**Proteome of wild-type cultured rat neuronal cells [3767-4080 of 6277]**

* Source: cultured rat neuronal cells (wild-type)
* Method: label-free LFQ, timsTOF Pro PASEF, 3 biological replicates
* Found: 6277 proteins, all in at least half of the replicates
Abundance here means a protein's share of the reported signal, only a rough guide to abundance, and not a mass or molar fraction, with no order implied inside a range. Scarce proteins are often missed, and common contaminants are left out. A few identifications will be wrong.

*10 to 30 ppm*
* 2510039O18Rikl – RIKEN cDNA 2510039O18 gene like
* A0A0G2JYJ6
* A0A0G2K7N7
* A4galt – Lactosylceramide 4-alpha-galactosyltransferase
* Aasdhppt – L-aminoadipate-semialdehyde dehydrogenase-phosphopantetheinyl transferase
* Abcb8 – Mitochondrial potassium channel ATP-binding subunit
* Agfg2 – ArfGAP with FG repeats 2
* Ankib1 – Ankyrin repeat and IBR domain-containing protein 1
* Aplp1 – Amyloid beta precursor like protein 1
* Arfgef1 – Brefeldin A-inhibited guanine nucleotide-exchange protein 1
* Arhgef40 – Rho guanine nucleotide exchange factor 40
* Arid1b – AT-rich interaction domain 1B
* Arih2 – E3 ubiquitin-protein ligase ARIH2
* Armh3 – Armadillo-like helical domain containing 3
* Atf2 – Cyclic AMP-dependent transcription factor ATF-2
* Atg16l1 – Autophagy-related protein 16-1
* Atl2 – Atlastin GTPase 2
* Atm – Serine-protein kinase ATM
* Atp2b3 – Plasma membrane calcium-transporting ATPase 3
* B0BNC9 – Quinone oxidoreductase-like protein 2
* B3gat3 – Galactosylgalactosylxylosylprotein 3-beta-glucuronosyltransferase
* Babam1 – BRISC and BRCA1-A complex member 1
* Bcam – Basal cell adhesion molecule
* Bcs1l
* Bicd2 – Bicaudal D homolog 2 (Drosophila)
* Bltp3a – Bridge-like lipid transfer protein family member 3A
* Ca12 – Carbonic anhydrase
* Calcoco1 – Calcium-binding and coiled-coil domain-containing protein 1
* Carmil1 – Capping protein regulator and myosin 1 linker 1
* Cbx8
* Cc2d1a – Coiled-coil and C2 domain-containing protein 1A
* Ccm2 – CCM2 scaffold protein
* Cdc42bpa – Serine/threonine-protein kinase MRCK alpha
* Cdc73 – Parafibromin
* Cdk2 – Cyclin-dependent kinase 2
* Cdr2
* Cdr2l – Cerebellar degeneration-related protein 2-like
* Cfap418 – Cilia- and flagella-associated protein 418
* Ciao1 – Probable cytosolic iron-sulfur protein assembly protein CIAO1
* Clcc1 – Chloride channel CLIC-like protein 1
* Clcn6 – Chloride channel protein
* Cldnd1 – Claudin domain-containing protein 1
* Cnot11 – CCR4-NOT transcription complex subunit 11
* Cnot9 – CCR4-NOT transcription complex subunit 9
* Cog8
* Colgalt1
* Coq8b – Atypical kinase COQ8B, mitochondrial
* Cplx2 – Complexin-2
* Ctu2 – Cytoplasmic tRNA 2-thiolation protein 2
* Cxadr – Coxsackievirus and adenovirus receptor homolog
* Cyb5r4 – Cytochrome b5 reductase 4
* Dap – Death-associated protein 1
* Daxx – Death domain-associated protein 6
* Dbn1 – Drebrin
* Dcaf8 – DDB1- and CUL4-associated factor 8
* Dcp1a – 5'-(N(7)-methylguanosine 5'-triphospho)-[mRNA] hydrolase
* Ddi2 – DNA-damage inducible protein 2
* Ddx31 – ATP-dependent RNA helicase
* Dhrsx – Polyprenol dehydrogenase
* Dhx58 – RNA helicase
* Dip2b – Disco-interacting protein 2 homolog B
* Dmxl1 – DmX-like protein 1
* Dock5 – Dedicator of cytokinesis 5
* Dtnbp1 – Dysbindin
* Ecd – Ecdysoneless cell cycle regulator
* Eefsec – Eukaryotic elongation factor, selenocysteine-tRNA-specific
* Efhd2 – EF-hand domain-containing protein D2
* Eif2ak4 – eIF-2-alpha kinase GCN2
* Eif4enif1 – Eukaryotic translation initiation factor 4E nuclear import factor 1
* Eloa – Elongin-A
* Eny2 – Transcription and mRNA export factor ENY2
* Epb41 – Protein 4.1
* Epm2aip1 – EPM2A interacting protein 1
* Eps15 – Epidermal growth factor receptor substrate 15
* Erbin – Erbb2 interacting protein
* Esf1 – ESF1 homolog
* Fam120b – Family with sequence similarity 120 member B
* Fam172a
* Fbxl16 – F-box/LRR-repeat protein 16
* Fbxo6 – F-box only protein 6
* Fhip2a – FHF complex subunit HOOK interacting protein 2A
* Fra10ac1 – Protein FRA10AC1 homolog
* Fth1 – Ferritin heavy chain
* Galc – Galactocerebrosidase
* Gcc1 – GRIP and coiled-coil domain-containing protein 1
* Gcdh – Glutaryl-CoA dehydrogenase, mitochondrial
* Gkap1 – G kinase-anchoring protein 1
* Glce – heparosan-N-sulfate-glucuronate 5-epimerase
* Gm2a – GM2 activator protein
* Gmpr2 – GMP reductase
* Gna13 – Guanine nucleotide-binding protein subunit alpha-13
* Gnl3 – Guanine nucleotide-binding protein-like 3
* Golga1 – Golgin subfamily A member 1
* Golgb1 – Rat GCP360
* Golt1b – Golgi transport 1B
* Gorasp1 – Golgi reassembly-stacking protein 1
* Gpaa1 – GPI-anchor transamidase component GPAA1
* Gpat4 – 1-acylglycerol-3-phosphate O-acyltransferase 6 (Lysophosphatidic acid acyltransferase, zeta)
* Gpc1 – Glypican-1
* Gpc6 – Glypican 6
* Gpn3 – GPN-loop GTPase 3
* Gstm4 – Glutathione S-transferase Mu 4
* Gstz1 – Maleylacetoacetate isomerase
* Hacl1 – 2-hydroxyacyl-CoA lyase 1
* Hddc2 – 5'-deoxynucleotidase HDDC2
* Hif1an – Hypoxia inducible factor 1 subunit alpha inhibitor
* Hmg20a – High mobility group protein 20A
* Hnrnph3 – Heterogeneous nuclear ribonucleoprotein H3
* Hpca – Neuron-specific calcium-binding protein hippocalcin
* Ikbkb – Inhibitor of nuclear factor kappa-B kinase subunit beta
* Ints9 – Integrator complex subunit 9
* Isca1 – Iron-sulfur cluster assembly 1 homolog, mitochondrial
* Isg20 – Interferon stimulated exonuclease 20
* Jak1 – Tyrosine-protein kinase
* Katnb1 – Katanin p80 WD40 repeat-containing subunit B1
* Kif16b – Kinesin-like protein
* Kif4a – Kinesin-like protein
* Klc4 – Kinesin light chain 4
* Klhdc2 – Kelch domain-containing protein 2
* Lama5 – Laminin subunit alpha-5
* Lamtor2
* Larp4b – La ribonucleoprotein 4B
* Letmd1 – LETM1 domain containing 1
* Lin7c – Protein lin-7 homolog C
* Llgl2 – LLGL scribble cell polarity complex component 2
* Lpcat4 – Lysophosphatidylcholine acyltransferase 4
* Lrch3 – Leucine rich repeats and calponin homology domain containing 3
* Lrrc8c – Volume-regulated anion channel subunit LRRC8C
* Lsg1 – Large subunit GTPase 1 homolog
* Lsm14b – LSM family member 14B
* Lyrm4 – LYR motif containing 4
* Lzic – Protein LZIC
* M0RBV9
* Man1b1 – Endoplasmic reticulum mannosyl-oligosaccharide 1,2-alpha-mannosidase
* Man2c1 – Alpha-mannosidase 2C1
* Map2k5 – Dual specificity mitogen-activated protein kinase kinase 5
* Map3k5 – mitogen-activated protein kinase kinase kinase
* Mark1 – Serine/threonine-protein kinase MARK1
* Meak7 – MTOR-associated protein MEAK7
* Mettl16 – Methyltransferase-like protein
* Mettl3 – mRNA m(6)A methyltransferase
* Mfsd8 – Major facilitator superfamily domain containing 8
* Mia2 – MIA SH3 domain ER export factor 2
* Micu3 – Calcium uptake protein 3, mitochondrial
* Mindy2 – Ubiquitin carboxyl-terminal hydrolase
* Mlst8 – Target of rapamycin complex subunit LST8
* Mmab – Metabolism of cobalamin associated B
* Mnat1
* Morc2 – MORC family CW-type zinc finger 2
* Morf4l2 – Mortality factor 4-like protein 2
* Mov10 – RNA helicase
* Mphosph6 – LOC686999 protein
* Mrpl10 – Large ribosomal subunit protein uL10m
* Mrpl13 – Mitochondrial ribosomal protein L13
* Mrpl2 – Large ribosomal subunit protein uL2m
* Mrpl33 – Large ribosomal subunit protein bL33m
* Mrpl34 – Ribosomal protein L34
* Mrps10 – Small ribosomal subunit protein uS10m
* Mrps15 – Small ribosomal subunit protein uS15m
* Mrps21 – Mitochondrial ribosomal protein S21
* Mtarc2 – Mitochondrial amidoxime reducing component 2
* Mtmr1 – phosphatidylinositol-3,5-bisphosphate 3-phosphatase
* Mtpn – Myotrophin
* Mtres1 – Mitochondrial transcription rescue factor 1
* Myo9b – Unconventional myosin-IXb
* Nab1 – NGFI-A-binding protein 1
* Nadk2 – NAD kinase 2, mitochondrial
* Nagpa – N-acetylglucosamine-1-phosphodiester alpha-N-acetylglucosaminidase
* Ndor1 – NADPH-dependent diflavin oxidoreductase 1
* Ndufb3l1 – NADH dehydrogenase [ubiquinone] 1 beta subcomplex subunit 3
* Negr1 – Neuronal growth regulator 1
* Nfib – Nuclear factor 1
* Nipal2 – NIPA-like domain containing 2
* Nle1 – Notchless protein homolog 1
* Nob1 – RNA-binding protein NOB1
* Nr3c1 – Glucocorticoid receptor
* Nudt15
* Nup107 – Nuclear pore complex protein Nup107
* Nxn – Nucleoredoxin
* Ogfod1 – Prolyl 3-hydroxylase OGFOD1
* Olfm1 – Noelin
* Osbpl6 – Oxysterol-binding protein
* Oscp1 – Protein OSCP1
* Pacs2 – Phosphofurin acidic cluster sorting protein 2
* Pak1 – Serine/threonine-protein kinase PAK 1
* Papola – Poly(A) polymerase
* Pbx3 – PBX homeobox 3
* Pcdha4 – Cadherin-related neuronal receptor 13
* Pdcd2l – Programmed cell death 2-like
* Pde3a – cGMP-inhibited 3',5'-cyclic phosphodiesterase 3A
* Pdzd8 – PDZ domain-containing protein 8
* Pea15 – Astrocytic phosphoprotein PEA-15
* Pex5l – PEX5-related protein
* Pggt1b – Geranylgeranyl transferase type-1 subunit beta
* Phaf1 – Phagosome assembly factor 1
* Phf3 – PHD finger protein 3
* Pigm – GPI alpha-1,4-mannosyltransferase I, catalytic subunit
* Pikfyve – 1-phosphatidylinositol 3-phosphate 5-kinase
* Pip5k1a – Phosphatidylinositol 4-phosphate 5-kinase type-1 alpha
* Pisd – Phosphatidylserine decarboxylase proenzyme, mitochondrial
* Pkp2 – Plakophilin-2
* Pkp3 – Plakophilin-3
* Plcd3 – Phosphoinositide phospholipase C
* Plscr3 – Phospholipid scramblase 3
* Pnpla2 – Patatin-like phospholipase domain-containing protein 2
* Pofut2 – GDP-fucose protein O-fucosyltransferase 2
* Pold2 – DNA polymerase delta subunit 2
* Ppfia1 – PTPRF interacting protein alpha 1
* Ppil2 – RING-type E3 ubiquitin-protein ligase PPIL2
* Ppip5k1 – Inositol hexakisphosphate and diphosphoinositol-pentakisphosphate kinase 1
* Ppp2r2d – Serine/threonine-protein phosphatase 2A 55 kDa regulatory subunit B delta isoform
* Ppp4r3b – Protein phosphatase 4, regulatory subunit 3B
* Ppwd1 – Peptidylprolyl isomerase domain and WD repeat-containing protein 1
* Pqbp1 – Polyglutamine-binding protein 1
* Prpf39 – Pre-mRNA-processing factor 39
* Prrc2b – Proline-rich coiled-coil 2B
* Prtfdc1
* Psen1 – Presenilin-1
* Psme3ip1 – NEFA-interacting nuclear protein NIP30
* Ptbp2 – Polypyrimidine tract-binding protein 2
* Ptges2 – Prostaglandin E synthase 2
* Ptov1 – Prostate tumor-overexpressed gene 1 protein homolog
* Pxk – PX domain-containing protein kinase-like protein
* Rabep2 – Rab GTPase-binding effector protein 2
* Rabif – Guanine nucleotide exchange factor MSS4
* Rb1 – Retinoblastoma-associated protein
* Rbfox2 – RNA binding protein fox-1 homolog 2
* Rbm22 – Pre-mRNA-splicing factor RBM22
* Rdh14 – Retinol dehydrogenase 14
* Ret – Proto-oncogene tyrosine-protein kinase receptor Ret
* Rmnd1 – Required for meiotic nuclear division 1 homolog
* Rnaseh2c – Ribonuclease H2, subunit C
* Rp2 – Protein XRP2
* Rpp40 – Ribonuclease P protein subunit p40
* Rps6ka4 – Ribosomal protein S6 kinase
* Rsrc2 – Arginine/serine-rich coiled-coil protein 2
* Rtf1 – Rtf1, Paf1/RNA polymerase II complex component, homolog (S. cerevisiae)
* Rwdd4 – RWD domain-containing protein 4
* Saal1 – Protein SAAL1
* Sat2
* Sbf1 – SET binding factor 1
* Scrib – Protein scribble homolog
* Secisbp2l – SECIS binding protein 2-like
* Selenof – Selenoprotein F
* Sema3b – Semaphorin-3B
* Sgip1 – SH3-containing GRB2-like protein 3-interacting protein 1
* Sgsm2 – Small G protein signaling modulator 2
* Sidt2 – SID1 transmembrane family member 2
* Sin3a – Paired amphipathic helix protein Sin3a
* Slc16a11 – Monocarboxylate transporter 11
* Slc18a3 – Vesicular acetylcholine transporter
* Slc25a51 – Mitochondrial nicotinamide adenine dinucleotide transporter SLC25A51
* Slc26a11 – Sodium-independent sulfate anion transporter
* Slc30a6 – Zinc transporter 6
* Slc44a1 – Choline transporter-like protein 1
* Smc4 – Structural maintenance of chromosomes protein
* Smg7 – Nonsense-mediated mRNA decay factor
* Smyd5 – Protein-lysine N-trimethyltransferase SMYD5
* Sos1 – SOS Ras/Rac guanine nucleotide exchange factor 1
* Spast – Spastin
* Srfbp1 – Serum response factor-binding protein 1
* St8sia1 – Alpha-N-acetylneuraminide alpha-2,8-sialyltransferase
* Stard3nl – STARD3 N-terminal like
* Stc1 – Stanniocalcin-1
* Steap3 – Metalloreductase STEAP3
* Stxbp3 – Syntaxin binding protein 3
* Stxbp5l – Syntaxin binding protein 5L
* Supt6h – SPT6 homolog, histone chaperone and transcription elongation factor
* Supv3l1 – ATP-dependent RNA helicase SUPV3L1, mitochondrial
* Syne2 – Nesprin-2
* Sypl1
* Taco1 – Translational activator of cytochrome c oxidase 1
* Tbc1d9b – TBC1 domain family member 9B
* Tbpl1 – TATA box-binding protein-like 1
* Tcf12 – Transcription factor 12
* Thap12 – THAP domain containing 12
* Timm13 – Mitochondrial import inner membrane translocase subunit Tim13
* Tmed1 – Transmembrane emp24 domain-containing protein 1
* Tmed5 – Transmembrane emp24 domain-containing protein 5
* Tmem132a – Transmembrane protein 132A
* Tmem132e – Transmembrane protein 132E
* Tmem165 – Putative divalent cation/proton antiporter TMEM165
* Tradd – Tumor necrosis factor receptor type 1-associated DEATH domain protein
* Trappc10 – Trafficking protein particle complex subunit 10
* Trappc3 – Trafficking protein particle complex subunit 3
* Trmt10c – tRNA methyltransferase 10 homolog C
* Tsc2 – Tuberin
* Ttgn1 – Trans-Golgi network integral membrane protein TGN38
* Tubgcp2
* Tubgcp3 – Tubulin gamma complex component 3
* Tusc3 – Tumor suppressor candidate 3
* Txlna – Taxilin alpha
* Uba7 – Ubiquitin-like modifier activating enzyme 7
* Ubap2l – Atp8b2 protein
* Unk – Unk zinc finger
* Use1 – Vesicle transport protein USE1
* Usp11 – Ubiquitin carboxyl-terminal hydrolase 11
* Usp30 – Ubiquitin carboxyl-terminal hydrolase 30
* Usp34 – ubiquitinyl hydrolase 1
* Usp8 – Ubiquitin carboxyl-terminal hydrolase
* Uvrag – UV radiation resistance associated
* Vezf1 – Vascular endothelial zinc finger 1
* Vmp1 – Vacuole membrane protein 1
* Vps28 – Vacuolar protein sorting-associated protein 28 homolog
* Wdr48 – WD repeat-containing protein 48
* Wdr55 – WD repeat-containing protein 55
* Xaf1 – XIAP associated factor 1
* Ypel5 – Protein yippee-like
* Yy1 – Transcription factor YY2
* Zfp638 – Zinc finger protein 638
* Zhx2 – Zinc fingers and homeoboxes protein 2
* Znf622 – Cytoplasmic 60S subunit biogenesis factor ZNF622
* Zng1 – Zinc-regulated GTPase metalloprotein activator 1
* Zswim8 – Zinc finger, SWIM-type containing 8